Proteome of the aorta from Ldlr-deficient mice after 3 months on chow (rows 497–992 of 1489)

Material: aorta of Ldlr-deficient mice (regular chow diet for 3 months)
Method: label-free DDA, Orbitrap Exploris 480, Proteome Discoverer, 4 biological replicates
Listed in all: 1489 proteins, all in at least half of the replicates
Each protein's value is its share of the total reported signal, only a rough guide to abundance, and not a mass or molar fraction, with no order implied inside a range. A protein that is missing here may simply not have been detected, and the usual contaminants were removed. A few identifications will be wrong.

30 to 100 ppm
Abhd14b – Protein ABHD14B
Acan – Aggrecan core protein
Aco1 – Cytoplasmic aconitate hydratase
Adipoq – Adiponectin
Adk – Adenosine kinase
Ak3 – GTP:AMP phosphotransferase AK3, mitochondrial
Aldh7a1 – Alpha-aminoadipic semialdehyde dehydrogenase
Ank1 – Ankyrin-1
Ap2a1 – AP-2 complex subunit alpha-1
Ap2m1 – AP-2 complex subunit mu
Apoc3 – Apolipoprotein C-III
Aqp1 – Aquaporin-1
Asph – Aspartyl/asparaginyl beta-hydroxylase
Ass1 – Argininosuccinate synthase
Atl3 – Atlastin-3
Atox1 – Copper transport protein ATOX1
Atp5f1d – ATP synthase F(1) complex subunit delta, mitochondrial
Atp5f1e – ATP synthase F(1) complex subunit epsilon, mitochondrial
Atp5mg – ATP synthase F(0) complex subunit g, mitochondrial
Atp5pd – ATP synthase peripheral stalk subunit d, mitochondrial
Atp5pf – ATP synthase peripheral stalk subunit F6, mitochondrial
Atp6v1a – V-type proton ATPase catalytic subunit A
B2m – Beta-2-microglobulin
Banf1 – Barrier-to-autointegration factor
Bcap31 – B-cell receptor-associated protein 31
Bcat2 – Branched-chain-amino-acid aminotransferase
Blvra – Biliverdin reductase A
C1qa – Complement C1q subcomponent subunit A
C4b – Complement C4-B
Calu – Calumenin
Camk2g – Calcium/calmodulin-dependent protein kinase type II subunit gamma
Cand1 – Cullin-associated NEDD8-dissociated protein 1
Cap2 – Adenylyl cyclase-associated protein 2
Capg – Macrophage-capping protein
Capns1 – Calpain small subunit 1
Cast – Calpain inhibitor
Cbr1 – Carbonyl reductase [NADPH] 1
Cct2 – T-complex protein 1 subunit beta
Cct4 – T-complex protein 1 subunit delta
Cct5 – T-complex protein 1 subunit epsilon
Cct6a – Chaperonin containing Tcp1, subunit 6a (Zeta)
Cct7 – T-complex protein 1 subunit eta
Cd200 – OX-2 membrane glycoprotein
Cd36 – Platelet glycoprotein 4
Ces1d – Carboxylesterase 1D
Ces2g – Carboxylic ester hydrolase
Cfb – Complement factor B
Chd6 – Chromodomain-helicase-DNA-binding protein 6
Clic1 – Chloride intracellular channel protein 1
Clta – Clathrin light chain
Cltb – Clathrin light chain B
Cma1 – Chymase
Cndp2 – Cytosolic non-specific dipeptidase
Col6a5 – Collagen alpha-5(VI) chain
Copa – Coatomer subunit alpha
Coro1b – Coronin-1B
Cox7a2 – Cytochrome c oxidase subunit 7A2, mitochondrial
Cox7c – Cytochrome c oxidase subunit 7C, mitochondrial
Ctsb – Cathepsin B
Ctsd – Cathepsin D
Cttn – Src substrate cortactin
Cuta – Protein CutA
Cyb5b – Cytochrome b5 type B
Cyfip1 – Cytoplasmic FMR1-interacting protein 1
Dag1 – Dystroglycan 1
Dctn2 – Dynactin subunit 2
Ddah2 – Putative hydrolase DDAH2
Ddost – Dolichyl-diphosphooligosaccharide--protein glycosyltransferase 48 kDa subunit
Ddx39b – Spliceosome RNA helicase Ddx39b
Ddx5 – Probable ATP-dependent RNA helicase DDX5
Dlat – Dihydrolipoyllysine-residue acetyltransferase component of pyruvate dehydrogenase complex, mitochondrial
Dnpep – Aspartyl aminopeptidase
Dusp3 – Dual specificity protein phosphatase
Dynlrb1 – Dynein light chain roadblock-type 1
Ech1 – Delta(3,5)-Delta(2,4)-dienoyl-CoA isomerase, mitochondrial
Efemp1 – EGF-containing fibulin-like extracellular matrix protein 1
Efemp2 – EGF-containing fibulin-like extracellular matrix protein 2
Ehd1 – EH domain-containing protein 1
Eif5a – Eukaryotic translation initiation factor 5A
Eml1 – Echinoderm microtubule-associated protein-like 1
Eml2 – Echinoderm microtubule-associated protein-like 2
Enah – Protein enabled homolog
Endod1 – Endonuclease domain-containing 1 protein
Entpd1 – Ectonucleoside triphosphate diphosphohydrolase 1
Eprs1 – Bifunctional glutamate/proline--tRNA ligase
Esyt2 – Extended synaptotagmin-2
F13a1 – Coagulation factor XIII A chain
F2 – Prothrombin
Fbln2 – Fibulin-2
Flot2 – Flotillin-2
Fmo1 – Flavin-containing monooxygenase 1
Fmo3 – Flavin-containing monooxygenase 3
Fmod – Fibromodulin
G6pdx – Glucose-6-phosphate 1-dehydrogenase X
Ganab – Neutral alpha-glucosidase AB
Glul – Glutamine synthetase
Gnao1 – Guanine nucleotide-binding protein G(o) subunit alpha
Gnaq – Guanine nucleotide-binding protein G(q) subunit alpha
Gnb2 – Guanine nucleotide-binding protein G(I)/G(S)/G(T) subunit beta-2
Gng12 – Guanine nucleotide-binding protein subunit gamma
Grhpr – Glyoxylate reductase/hydroxypyruvate reductase
Gsta3 – Glutathione S-transferase A3
Gstm5 – Glutathione S-transferase Mu 5
Gstz1 – Maleylacetoacetate isomerase
H1-5 – Histone H1.5
H2-Q10 – H-2 class I histocompatibility antigen, Q10 alpha chain
Hapln1 – Hyaluronan and proteoglycan link protein 1
Hdlbp – Vigilin
Hibadh – 3-hydroxyisobutyrate dehydrogenase, mitochondrial
Hnrnpa1 – Heterogeneous nuclear ribonucleoprotein A1
Hnrnpab – Heterogeneous nuclear ribonucleoprotein A/B
Hnrnpc – Heterogeneous nuclear ribonucleoproteins C1/C2
Hnrnpd – Heterogeneous nuclear ribonucleoprotein D0
Hnrnpl – Heterogeneous nuclear ribonucleoprotein L
Hnrnpm – Heterogeneous nuclear ribonucleoprotein M
Hrg – Histidine-rich glycoprotein
Hsd17b10 – 3-hydroxyacyl-CoA dehydrogenase type-2
Hsd17b11 – Estradiol 17-beta-dehydrogenase 11
Hspb7 – Heat shock protein beta-7
Hyou1 – Hypoxia up-regulated protein 1
Idh3g – Isocitrate dehydrogenase [NAD] subunit gamma 1, mitochondrial
Ighg2b – Immunoglobulin heavy constant gamma 2B
Igkc – Immunoglobulin kappa constant
Inmt – Indolethylamine N-methyltransferase
Itga3 – Integrin alpha-3
Itgb3 – Integrin beta-3
Kank2 – KN motif and ankyrin repeat domain-containing protein 2
Kars1 – Lysine--tRNA ligase
Khsrp – Far upstream element-binding protein 2
Kif5b – Kinesin-1 heavy chain
Lcp1 – Plastin-2
Lgals3 – Galectin-3
Lrrc17 – Leucine-rich repeat-containing protein 17
Lta4h – Leukotriene A-4 hydrolase
Ltbp1 – Latent-transforming growth factor beta-binding protein 1
Macroh2a1 – Core histone macro-H2A.1
Maob – Amine oxidase [flavin-containing] B
Map4 – Microtubule-associated protein 4
Mapk1 – Mitogen-activated protein kinase 1
Mapk3 – Mitogen-activated protein kinase 3
Mapre1 – Microtubule-associated protein RP/EB family member 1
Mbl1 – Mannose-binding protein A
Mccc1 – Methylcrotonoyl-CoA carboxylase subunit alpha, mitochondrial
Mcpt4 – Mast cell protease 4
Mgp – Matrix Gla protein
Mif – Macrophage migration inhibitory factor
Mpz – Myelin peripheral protein
Msrb3 – Peptide-methionine (R)-S-oxide reductase
Mtap – S-methyl-5'-thioadenosine phosphorylase
Mtch2 – Mitochondrial carrier homolog 2
Mtpn – Myotrophin
Mustn1 – Musculoskeletal embryonic nuclear protein 1
Nap1l1 – Nucleosome assembly protein 1-like 1
Ncl – Nucleolin
Ndrg2 – Protein NDRG2
Ndufa10 – NADH dehydrogenase [ubiquinone] 1 alpha subcomplex subunit 10, mitochondrial
Ndufa13 – NADH dehydrogenase [ubiquinone] 1 alpha subcomplex subunit 13
Ndufa8 – NADH dehydrogenase [ubiquinone] 1 alpha subcomplex subunit 8
Ndufb4 – NADH dehydrogenase [ubiquinone] 1 beta subcomplex subunit 4
Ndufs1 – NADH-ubiquinone oxidoreductase 75 kDa subunit, mitochondrial
Ndufs2 – NADH dehydrogenase [ubiquinone] iron-sulfur protein 2, mitochondrial
Ndufs3 – NADH dehydrogenase [ubiquinone] iron-sulfur protein 3, mitochondrial
Ndufs6 – NADH dehydrogenase [ubiquinone] iron-sulfur protein 6, mitochondrial
Npm1 – Nucleophosmin
Nucb1 – Nucleobindin-1
Nutf2 – Nuclear transport factor 2
Pabpc1 – Polyadenylate-binding protein 1
Pacsin2 – Protein kinase C and casein kinase substrate in neurons protein 2
Pak2 – Serine/threonine-protein kinase PAK 2
Palld – Palladin
Pawr – PRKC apoptosis WT1 regulator protein
Pcbp1 – Poly(rC)-binding protein 1
Pdcd6 – Programmed cell death protein 6
Pdlim4 – PDZ and LIM domain protein 4
Pfkm – ATP-dependent 6-phosphofructokinase, muscle type
Pgls – 6-phosphogluconolactonase
Pgrmc1 – Membrane-associated progesterone receptor component 1
Picalm – Phosphatidylinositol-binding clathrin assembly protein
Plcd1 – 1-phosphatidylinositol 4,5-bisphosphate phosphodiesterase delta-1
Pnp – Purine nucleoside phosphorylase
Ppa1 – Inorganic pyrophosphatase
Prdx3 – Thioredoxin-dependent peroxide reductase, mitochondrial
Prdx4 – Peroxiredoxin-4
Prkg1 – cGMP-dependent protein kinase 1
Psma2 – Proteasome subunit alpha type-2
Psma3 – Proteasome subunit alpha type-3
Psma4 – Proteasome subunit alpha type-4
Psma5 – Proteasome subunit alpha type-5
Psma6 – Proteasome subunit alpha type-6
Psmb4 – Proteasome subunit beta type-4
Psmb5 – Proteasome subunit beta type-5
Psmd11 – 26S proteasome non-ATPase regulatory subunit 11
Psme1 – Proteasome activator complex subunit 1
Psme2 – Proteasome activator complex subunit 2
Ptma – Prothymosin alpha
Pura – Transcriptional activator protein Pur-alpha
Rab10 – Ras-related protein Rab-10
Rab14 – Ras-related protein Rab-14
Rab1b – Ras-related protein Rab-1B
Rab2a – Ras-related protein Rab-2A
Rab5c – Ras-related protein Rab-5C
Rab6a – Ras-related protein Rab-6A
Ranbp1 – Ran-specific GTPase-activating protein
Rbbp9 – Serine hydrolase RBBP9
Rbm3 – RNA-binding protein 3
Rbmx – RNA-binding motif protein, X chromosome
Rcn3 – Reticulocalbin-3
Reep5 – Receptor expression-enhancing protein
Rhoa – Transforming protein RhoA
Rnh1 – Ribonuclease inhibitor
Rock1 – Rho-associated protein kinase 1
Rpl10 – 60S ribosomal protein L10
Rpl10a – Large ribosomal subunit protein uL1
Rpl12 – Large ribosomal subunit protein uL11
Rpl13a – Large ribosomal subunit protein uL13
Rpl14 – Large ribosomal subunit protein eL14
Rpl15 – Large ribosomal subunit protein eL15
Rpl17 – Large ribosomal subunit protein uL22
Rpl18 – Large ribosomal subunit protein eL18
Rpl21 – Large ribosomal subunit protein eL21
Rpl23 – Large ribosomal subunit protein uL14
Rpl23a – Large ribosomal subunit protein uL23
Rpl24 – Large ribosomal subunit protein eL24
Rpl26 – 60S ribosomal protein L26
Rpl27 – Large ribosomal subunit protein eL27
Rpl27a – Large ribosomal subunit protein uL15
Rpl28 – Large ribosomal subunit protein eL28
Rpl3 – Large ribosomal subunit protein uL3
Rpl34 – Large ribosomal subunit protein eL34
Rpl35a – Large ribosomal subunit protein eL33
Rpl5 – Large ribosomal subunit protein uL18
Rpl8 – Large ribosomal subunit protein uL2
Rplp0 – Large ribosomal subunit protein uL10
Rplp2 – Large ribosomal subunit protein P2
Rpn2 – Dolichyl-diphosphooligosaccharide--protein glycosyltransferase subunit 2
Rps10 – 40S ribosomal protein S10
Rps11 – Small ribosomal subunit protein uS17
Rps14 – Small ribosomal subunit protein uS11
Rps19 – 40S ribosomal protein S19
Rps20 – Small ribosomal subunit protein uS10
Rps25 – 40S ribosomal protein S25
Rps7 – Small ribosomal subunit protein eS7
Rrbp1 – Ribosome-binding protein 1
S100a4 – Protein S100-A4
Sdhb – Succinate dehydrogenase [ubiquinone] iron-sulfur subunit, mitochondrial
Septin6 – Septin-6
Septin8 – Septin
Septin9 – Septin-9
Serpinf1 – Pigment epithelium-derived factor
Serpinf2 – Alpha-2-antiplasmin
Sgcb – Beta-sarcoglycan
Sh3bgrl3 – SH3 domain-binding glutamic acid-rich-like protein 3
Sirt2 – NAD-dependent protein deacetylase sirtuin-2
Slc25a11 – Mitochondrial 2-oxoglutarate/malate carrier protein
Slc25a12 – Electrogenic aspartate/glutamate antiporter SLC25A12, mitochondrial
Sncg – Gamma-synuclein
Snd1 – Staphylococcal nuclease domain-containing protein 1
Sntb1 – Beta-1-syntrophin
Sntb2 – Beta-2-syntrophin
Sorbs1 – Sorbin and SH3 domain-containing protein 1
Sorbs3 – Vinexin
Spr – Sepiapterin reductase
Spta1 – Spectrin alpha chain, erythrocytic 1
Sptb – Spectrin beta chain
Sri – Sorcin
Srsf3 – Serine/arginine-rich splicing factor 3
Ssr4 – Signal sequence receptor subunit delta
St13 – Hsc70-interacting protein
Stom – Stomatin
Suclg1 – Succinate--CoA ligase [ADP/GDP-forming] subunit alpha, mitochondrial
Sun2 – SUN domain-containing protein 2
Syncrip – Heterogeneous nuclear ribonucleoprotein Q
Tcp1 – T-complex protein 1 subunit alpha
Tes – Testin
Tgm4 – Protein-glutamine gamma-glutamyltransferase 4
Thsd4 – Thrombospondin type-1 domain-containing protein 4
Tmed10 – Transmembrane emp24 domain-containing protein 10
Tmod3 – Tropomodulin-3
Tmpo – Lamina-associated polypeptide 2, isoforms beta/delta/epsilon/gamma
Tuba4a – Tubulin alpha chain
Tubb6 – Tubulin beta-6 chain
Tufm – Elongation factor Tu, mitochondrial
Txndc5 – Thioredoxin domain-containing protein 5
Ube2d2 – Ubiquitin-conjugating enzyme E2 D2
Ube2l3 – Ubiquitin-conjugating enzyme E2 L3
Ube2n – Ubiquitin-conjugating enzyme E2 N
Uqcr10 – Cytochrome b-c1 complex subunit 9
Uqcrq – Cytochrome b-c1 complex subunit 8
Usp5 – Ubiquitin carboxyl-terminal hydrolase 5
Vapb – Vesicle-associated membrane protein-associated protein B
Vasp – Vasodilator-stimulated phosphoprotein
Vcam1 – Vascular cell adhesion protein 1
Vps35 – Vacuolar protein sorting-associated protein 35
Vwa1 – von Willebrand factor A domain-containing protein 1
Vwa5a – von Willebrand factor A domain-containing protein 5A
Vwf – von Willebrand factor

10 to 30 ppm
Abracl – ABRA C-terminal-like protein
Acot9 – Acyl-coenzyme A thioesterase 9, mitochondrial
Actr1a – Alpha-centractin
Adss2 – Adenylosuccinate synthetase isozyme 2
Aifm1 – Apoptosis-inducing factor 1, mitochondrial
Ak2 – Adenylate kinase 2, mitochondrial
Akr1b8 – Aldose reductase-related protein 2
Aldh9a1 – 4-trimethylaminobutyraldehyde dehydrogenase
Alyref – THO complex subunit 4
Anp32a – Acidic leucine-rich nuclear phosphoprotein 32 family member A
Ap2s1 – AP-2 complex subunit sigma
Arcn1 – Coatomer subunit delta
Arf4 – ADP-ribosylation factor 4
Arhgap1 – Rho GTPase-activating protein 1
Arhgdib – Rho GDP-dissociation inhibitor 2
Arpc5l – Actin-related protein 2/3 complex subunit 5-like protein
Atp5me – ATP synthase F(0) complex subunit e, mitochondrial
Atp6v1b2 – V-type proton ATPase subunit B, brain isoform
Bhmt – Betaine--homocysteine S-methyltransferase 1
Camk2d – Calcium/calmodulin-dependent protein kinase
Capn1 – Calpain-1 catalytic subunit
Capza1 – F-actin-capping protein subunit alpha-1
Cav2 – Caveolin-2
Cdc42 – Cell division control protein 42 homolog
Chchd3 – MICOS complex subunit Mic19
Ckap5 – Cytoskeleton-associated protein 5
Cmpk1 – UMP-CMP kinase
Col4a6 – Collagen, type IV, alpha 6
Col5a1 – Collagen alpha-1(V) chain
Comt – Catechol O-methyltransferase
Copb1 – Coatomer subunit beta
Coro1a – Coronin-1A
Cox6b1 – Cytochrome c oxidase subunit 6B1
Cox7a1 – Cytochrome c oxidase subunit 7A1, mitochondrial
Cpne1 – Copine-1
Cpne3 – Copine-3
Cpt2 – Carnitine O-palmitoyltransferase 2, mitochondrial
Crat – Carnitine O-acetyltransferase
Crk – Adapter molecule crk
Dars1 – Aspartate--tRNA ligase, cytoplasmic
Ddx1 – ATP-dependent RNA helicase DDX1
Dnm2 – Dynamin GTPase
Dtna – Dystrobrevin
Dynll2 – Dynein light chain 2, cytoplasmic
Ecm1 – Extracellular matrix protein 1
Efhd2 – EF-hand domain-containing protein D2
Eif2s3x – Eukaryotic translation initiation factor 2 subunit 3, X-linked
Eif3c – Eukaryotic translation initiation factor 3 subunit C
Eif4a2 – RNA helicase
Ephx2 – Bifunctional epoxide hydrolase 2
Etf1 – Eukaryotic peptide chain release factor subunit 1
Etfdh – Electron transfer flavoprotein-ubiquinone oxidoreductase, mitochondrial
Fabp5 – Fatty acid-binding protein 5
Fam162a – Protein FAM162A
Fermt3 – Fermitin family homolog 3
Fetub – Fetuin-B
Fis1 – Mitochondrial fission 1 protein
Frzb – Secreted frizzled-related protein 3
Fus – RNA-binding protein FUS
Gda – Guanine deaminase
Glod4 – Glyoxalase domain-containing protein 4
Gpc6 – Glypican-6
Gsr – Glutathione reductase, mitochondrial
Gstt3 – Glutathione S-transferase theta-3
H2-D1 – H-2 class I histocompatibility antigen, D-B alpha chain
H6pd – GDH/6PGL endoplasmic bifunctional protein
Hdgf – Hepatoma-derived growth factor
Hibch – 3-hydroxyisobutyryl-CoA hydrolase, mitochondrial
Hip1 – Huntingtin-interacting protein 1
Hnrnpf – Heterogeneous nuclear ribonucleoprotein F
Hsd17b12 – Very-long-chain 3-oxoacyl-CoA reductase
Hsd17b4 – Peroxisomal multifunctional enzyme type 2
Hspb6 – Heat shock protein beta-6
Hsph1 – Heat shock protein 105 kDa
Ighv1-26 – Immunoglobulin heavy variable 1-26
Igkv5-39 – Immunoglobulin kappa variable 5-39
Inhca – Inhibitor of carbonic anhydrase
Itgb5 – Integrin beta
Kctd12 – BTB/POZ domain-containing protein KCTD12
Kgd4 – Alpha-ketoglutarate dehydrogenase component 4
Kpnb1 – Importin subunit beta-1
Lmnb2 – Lamin-B2
Lrg1 – Leucine-rich HEV glycoprotein
Lrpap1 – Alpha-2-macroglobulin receptor-associated protein
Lrrc59 – Leucine-rich repeat-containing protein 59
Lxn – Latexin
Lypla1 – Acyl-protein thioesterase 1
Macrod1 – ADP-ribose glycohydrolase MACROD1
Mettl7a1 – Methyltransferase-like 7A1
Mmp3 – Matrix metallopeptidase 3
Mpc1 – Mitochondrial pyruvate carrier 1
Mpc2 – Mitochondrial pyruvate carrier 2
Mrc1 – Macrophage mannose receptor 1
Msra – Mitochondrial peptide methionine sulfoxide reductase
Mvp – Major vault protein
Myh6 – Myosin-6
Myl1 – Myosin light chain 1/3, skeletal muscle isoform
Nampt – Nicotinamide phosphoribosyltransferase
Naxe – NAD(P)H-hydrate epimerase
Ndufa6 – NADH dehydrogenase [ubiquinone] 1 alpha subcomplex subunit 6
Ndufa9 – NADH dehydrogenase [ubiquinone] 1 alpha subcomplex subunit 9, mitochondrial
Ndufb11 – NADH dehydrogenase [ubiquinone] 1 beta subcomplex subunit 11, mitochondrial
Ndufb3 – NADH dehydrogenase [ubiquinone] 1 beta subcomplex subunit 3
Ndufc2 – NADH dehydrogenase [ubiquinone] 1 subunit C2
Ndufs7 – NADH dehydrogenase [ubiquinone] iron-sulfur protein 7, mitochondrial
Ndufv2 – NADH dehydrogenase [ubiquinone] flavoprotein 2, mitochondrial
Nedd8 – Ubiquitin-like protein NEDD8
Niban2 – Protein Niban 2
Nid2 – Nidogen-2
Nipsnap2 – Glioblastoma amplified sequence
Nono – Non-POU domain-containing octamer-binding protein
Npepps – Puromycin-sensitive aminopeptidase
Nptn – Neuroplastin
Nt5c – 5'(3')-deoxyribonucleotidase, cytosolic type
Ola1 – Obg-like ATPase 1
Pafah1b1 – Platelet-activating factor acetylhydrolase IB subunit beta
Pafah1b2 – Platelet-activating factor acetylhydrolase IB subunit alpha2
Pcbp2 – Poly(rC)-binding protein 2
Pcca – Propionyl-CoA carboxylase alpha chain, mitochondrial
Pccb – Propionyl-CoA carboxylase beta chain, mitochondrial
Pcmt1 – Protein-L-isoaspartate O-methyltransferase
Pcyox1 – Prenylcysteine oxidase 1
Pdcd5 – Programmed cell death protein 5
Pecam1 – Platelet endothelial cell adhesion molecule
Phpt1 – 14 kDa phosphohistidine phosphatase
Pitpna – Phosphatidylinositol transfer protein alpha isoform
Por – NADPH--cytochrome P450 reductase
Ppp1r14a – Protein phosphatase 1 regulatory subunit 14A
Ppp2cb – Serine/threonine-protein phosphatase 2A catalytic subunit beta isoform
Ppp2r2a – Serine/threonine-protein phosphatase 2A 55 kDa regulatory subunit B
Prkar1a – cAMP-dependent protein kinase type I-alpha regulatory subunit
Prkcsh – Glucosidase 2 subunit beta
Psmb1 – Proteasome subunit beta type-1
Psmb2 – Proteasome subunit beta type-2
Psmb3 – Proteasome subunit beta type-3
Psmc2 – 26S proteasome AAA-ATPase subunit RPT1
Psmc4 – 26S proteasome regulatory subunit 6B
Psmc5 – 26S proteasome regulatory subunit 8
Psmd1 – 26S proteasome non-ATPase regulatory subunit 1
Psmd2 – 26S proteasome non-ATPase regulatory subunit 2
Psmd5 – 26S proteasome non-ATPase regulatory subunit 5
Ptpa – Serine/threonine-protein phosphatase 2A activator
Pygl – Glycogen phosphorylase, liver form
Qdpr – Dihydropteridine reductase
Rab5b – Ras-related protein Rab-5B
Rad23b – UV excision repair protein RAD23 homolog B
Ralb – Ras-related protein Ral-B
Rars1 – Arginine--tRNA ligase, cytoplasmic
Rcn2 – Reticulocalbin-2
Rdx – Radixin
Rpl19 – Large ribosomal subunit protein eL19
Rpl31 – Large ribosomal subunit protein eL31
Rpl36 – Large ribosomal subunit protein eL36
Rpl9-ps6 – 60S ribosomal protein L9
Rps23 – Small ribosomal subunit protein uS12
Rps24 – Small ribosomal subunit protein eS24
Rps26 – Small ribosomal subunit protein eS26
Rtcb – RNA-splicing ligase RtcB homolog
S100a11 – Protein S100-A11
Saa1 – Serum amyloid A-1 protein
Saa4 – Serum amyloid A-4 protein
Sacm1l – Phosphatidylinositol-3-phosphatase SAC1
Samhd1 – Deoxynucleoside triphosphate triphosphohydrolase SAMHD1
Sar1a – GTP-binding protein SAR1a
Scarb2 – Lysosome membrane protein 2
Scp2 – Sterol carrier protein 2
Sdcbp – Syntenin-1
Sec22b – Vesicle-trafficking protein SEC22b
Sec23a – Protein transport protein SEC23
Sec31a – Protein transport protein Sec31A
Serping1 – Plasma protease C1 inhibitor
Set – Protein SET
Sgcg – Gamma-sarcoglycan
Slc25a20 – Mitochondrial carnitine/acylcarnitine carrier protein
Smoc1 – SPARC-related modular calcium-binding protein 1
Snrpb – Small nuclear ribonucleoprotein-associated protein B
Snrpd1 – Small nuclear ribonucleoprotein Sm D1
Snrpd3 – Small nuclear ribonucleoprotein Sm D3
Snx1 – Sorting nexin-1
Snx18 – Sorting nexin
Snx3 – Sorting nexin-3
Sparc – Osteonectin
Srsf2 – Serine/arginine-rich splicing factor 2
Srsf7 – Serine/arginine-rich splicing factor 7
Stt3a – Dolichyl-diphosphooligosaccharide--protein glycosyltransferase subunit STT3A
Sumo2 – Small ubiquitin-related modifier 2
Susd2 – Sushi domain-containing protein 2
Tardbp – TAR DNA-binding protein 43
Tbca – Tubulin-specific chaperone A
Tmed9 – Transmembrane emp24 domain-containing protein 9
Tns2 – Tensin-2
Tpp1 – Tripeptidyl-peptidase 1
Tubb1 – Tubulin beta-1 chain
Twf1 – Twinfilin-1
Ube2v1 – Ubiquitin-conjugating enzyme E2 variant 1
Ubr4 – E3 ubiquitin-protein ligase UBR4
Uggt1 – UDP-glucose:glycoprotein glucosyltransferase 1
Unc45a – Protein unc-45 homolog A
Vapa – Vesicle-associated membrane protein-associated protein A
Vps29 – Vacuolar protein sorting-associated protein 29